Title: A0A0D9RRQ8 (SURF6 domain-containing protein), Chlorocebus sabaeus

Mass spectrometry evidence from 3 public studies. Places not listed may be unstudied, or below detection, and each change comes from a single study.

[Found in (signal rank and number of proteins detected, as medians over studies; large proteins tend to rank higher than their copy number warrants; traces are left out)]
- Vero E6 cells (Chlorocebus sabaeus with Severe acute respiratory syndrome coronavirus 2); no. 490 of 5200 (2 studies, 290 to 690)
- Vero E6 cells; no. 600 of 5100 (2 studies, 470 to 730)
- COS-7 cells; no. 2700 of 7900 (1 study)